== Early activation antigen CD69 (Cd69), Mus musculus ==

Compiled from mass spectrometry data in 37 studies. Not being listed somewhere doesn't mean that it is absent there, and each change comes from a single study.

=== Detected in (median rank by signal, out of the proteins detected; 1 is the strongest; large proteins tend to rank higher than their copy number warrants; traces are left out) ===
* γδT17 cells — #1400 of 6100 (1 study)
* CD8+ T cells — #1600 of 7100 (5 studies, 1400 to 3700)
* T-cell blasts — #1600 of 4100 (1 study)
* mast cells — #2300 of 6600 (1 study)
* activated B cells — #3300 of 7800 (2 studies, 3200 to 3300)
* lymph node T cells — #3100 of 7000 (1 study)
* CD4+ T cells — #3300 of 7100 (3 studies, 3000 to 4400)
* cytotoxic T cells — #3300 of 6700 (4 studies, 2700 to 3800)
* activated CD4+ T cells — #2800 of 4400 (1 study)
* immortalized bone marrow-derived macrophages — #3500 of 5100 (1 study)
* hematopoietic progenitor cells — #4000 of 6600 (1 study)
* spinal cord macrophages — #5400 of 8400 (1 study)
* T cells — #5100 of 7400 (1 study)

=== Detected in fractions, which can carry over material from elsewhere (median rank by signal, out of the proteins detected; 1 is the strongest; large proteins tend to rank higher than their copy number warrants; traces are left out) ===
* M1 myeloid leukemia cells, cell surface — #120 of 800 (1 study)
* T-cell blasts, exosomes — #270 of 3100 (1 study)
* T-cell blasts, T-cell immunological synaptosomes — #540 of 3300 (1 study)
* induced regulatory T cells, cell surface — #510 of 2400 (1 study)

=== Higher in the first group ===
* splenic follicular B cells from mice, sorted and activated in culture with anti-IgM and IL-4 for 24 h; Myc knockout vs control: 1.7x (n=3)
* primary B cells from mouse lymph nodes, activated in culture; rapamycin vs no rapamycin, both with anti-IgM + anti-CD40 + IL-4: 2x (n=3)
* primary B cells from mouse lymph nodes; MYCi361 vs untreated, both activated: 2.2x (n=3)
* primary B cells from mouse lymph nodes; activated vs naive: quantified only in Activated control (n=3)
* splenic CD23+ B cells from mice, purified and stimulated in vitro; TLR9 ligand added vs none, in wild-type B cells stimulated with anti-IgM and anti-CD40: 2.8x (n=4)
* splenic CD23+ B cells from mice, purified and stimulated in vitro; TLR9 ligand added vs none, in Rock1 knockout B cells stimulated with anti-IgM and anti-CD40: 2.6x (n=4)
* B cells purified from lymph nodes of adult C57BL/6 mice; anti-CD40 (40 h) vs naive: quantified only in CD40 (n=3)
* B cells purified from lymph nodes of adult C57BL/6 mice; anti-CD40 + IL-4 (40 h) vs naive: quantified only in CD40 + IL-4 (n=3)
* B cells purified from lymph nodes of adult C57BL/6 mice; anti-IgM (40 h) vs naive: quantified only in IgM (n=3)
* B cells purified from lymph nodes of adult C57BL/6 mice; anti-IgM + anti-CD40 (40 h) vs naive: quantified only in IgM + CD40 (n=3); this study has 2 more such comparisons
* bone marrow-derived macrophages of C57BL/6 mice differentiated in culture with CSF1; LPS vs untreated: quantified only in LPS (n=3)
* bone marrow-derived macrophages differentiated in vitro with M-CSF from C57BL/6J mice; LPS (10 ng/ml, 24 h) vs untreated: 39x (n=4)
* 20,000×g organelle pellet of bone marrow-derived macrophages from mice; Spg11 knockout vs wild type, both after LPS priming and intracellular LPS: 1.7x (n=4)
* primary CD4+ T cells from mice transduced with an empty vector; CD3/CD28 activation for 24 h vs non-stimulated, empty vector: 13x (n=4)
* primary CD4+ T cells from mice transduced with an empty vector; CD3/CD28 activation for 48 h vs non-stimulated, empty vector: 7.8x (n=4)
* CD8+ T cells from wild-type mice; CD3/CD28 stimulation for 48 h vs not stimulated, Foxk1 knockout: 8.8x (n=4)
* in vitro activated cytotoxic T lymphocytes from mouse, maintained in IL-2; Usp30 knockout vs wild type, IL-2 maintained: 1.8x (n=4)
* in vitro activated cytotoxic T lymphocytes from mouse, maintained in IL-2; Usp30 knockout vs wild type, both restimulated with anti-CD3 for 4.5 h plus cycloheximide: 1.7x (n=4)
* in vitro activated cytotoxic T lymphocytes from mouse, maintained in IL-2; 4.5 h anti-CD3 restimulation vs IL-2 only, wild type: 1.7x (n=4)
* mouse cytotoxic T lymphocytes (CD8+ effector T cells) expanded in culture; anti-CD3 restimulation (4.5 h) vs IL-2 maintained unstimulated, both untreated: 1.7x (n=4)
* immortalised bone marrow-derived macrophages (iBMDM) from mice, control sgRNA; LPS (6 h) vs untreated: 11x (n=4)
* immortalised bone marrow-derived macrophages (iBMDM) from mice, control sgRNA; LPS (12 h) vs untreated: 11x (n=4)
* macrophages differentiated in culture from mouse Hoxb8 progenitors with M-CSF; LPS (100 ng/ml, 24 h) vs untrained: 2.9x (n=4)
* macrophages differentiated in culture from mouse Hoxb8 progenitors with M-CSF; poly(I:C) (10 µg/ml, 24 h) vs untrained: 3.3x (n=4)
* cultured primary mouse mast cells; IL-4 vs untreated: 1.9x (n=4)
* cultured primary mouse mast cells; IgE and IL-4 vs untreated: 2.1x (n=4)
* cultured primary mouse mast cells; IgE and IL-33 vs untreated: 3.2x (n=4)
* cultured primary mouse mast cells; IL-4 and IL-33 vs untreated: 4.1x (n=4)
* cultured primary mouse mast cells; IgE, IL-4 and IL-33 vs untreated: 3.9x (n=4)
* MutuDC dendritic cell line from mouse; CpG vs mock: quantified only in CpG (n=3)
* splenic B cells from adult C57BL/6J mice; fluvastatin pre-treatment vs none, both LPS + IL-4 in cholesterol-free medium: 1.6x (n=4)
* murine T cells; hypoxia vs normoxia, wild type: 4x (n=4)
* in vitro-expanded IL-17-producing γδ T cells from mouse lymph nodes; IL-1β and IL-23 (psoriatic) vs IL-7 alone (homeostatic): 2.2x (n=12)

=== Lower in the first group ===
* bone marrow-derived macrophages of C57BL/6 mice differentiated in culture with CSF1; dexamethasone with LPS vs LPS alone: 2.4x (n=3)
* bone marrow-derived macrophages of C57BL/6 mice differentiated in culture with CSF1; CpdA with LPS vs LPS alone: 7.7x (n=3)
* bone marrow-derived macrophages differentiated in vitro with M-CSF from C57BL/6J mice; LPS plus dexamethasone vs LPS alone (24 h): 5.2x (n=4)
* primary CD4+ T cells from mice transduced with a Foxk1 vector vs primary CD4+ T cells from mice transduced with an empty vector; FOXK1 overexpression vs empty vector, both activated with CD3/CD28 for 24 h: 2.1x (n=4)
* primary CD4+ T cells from mice transduced with a Foxk1 vector vs primary CD4+ T cells from mice transduced with an empty vector; FOXK1 overexpression vs empty vector, both activated with CD3/CD28 for 48 h: 2x (n=4)
* CD8 T cells sorted from lymph nodes of P14 TCR-transgenic mice after in vitro peptide stimulation; PD184352 (2 uM) vs no inhibitor, both GP33-stimulated for 24 h: 2.3x (n=3)
* in vitro activated cytotoxic T lymphocytes from mouse, maintained in IL-2; cycloheximide vs none, during 4.5 h anti-CD3 restimulation, wild type: 2x (n=4)
* in vitro activated cytotoxic T lymphocytes from mouse, maintained in IL-2; cycloheximide vs none, during 4.5 h anti-CD3 restimulation, Usp30 knockout: 1.6x (n=4)
* Lin-negative leukemia stem cells sorted from spleens of leukemic mice; Slc6a6 (TauT) knockout vs wild type: 2.8x (n=5)
* in vitro polarised CD4+ T cells from spleen and lymph nodes of mice; HDAC1 knockout vs wild type, under classical Th2 polarisation: 1.9x (n=4)

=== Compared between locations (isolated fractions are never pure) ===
* Mus musculus T-cell blasts; TIS vs parental cell lysate: 2.4x higher (n=3)
* Mus musculus T-cell blasts; exosomes vs parental cell lysate: 31x higher (n=3)
* Mus musculus T-cell blasts; TIS vs parental cell lysate: 5.6x higher (n=3)
* Mus musculus T-cell blasts; exosomes vs parental cell lysate: 25x higher (n=3)

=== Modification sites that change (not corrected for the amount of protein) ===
* S26 phosphorylation (P37217): mouse Ba/F3 pro-B cells expressing JAK2; EPO vs untreated, wild-type JAK2: 5.3x higher (n=4)
* S26 phosphorylation (P37217): mouse Ba/F3 pro-B cells expressing JAK2; ruxolitinib and EPO vs EPO alone, wild-type JAK2: 2.8x lower (n=4)
* S26 phosphorylation (P37217): mouse Ba/F3 cells expressing FLT3-ITD with the insertion in the juxtamembrane domain; quizartinib (24 h) vs untreated: 1.6x lower (n=4)
* S7 phosphorylation (P37217): mouse Ba/F3 pro-B cells expressing JAK2; ruxolitinib and EPO vs EPO alone, wild-type JAK2: 2.5x lower (n=4)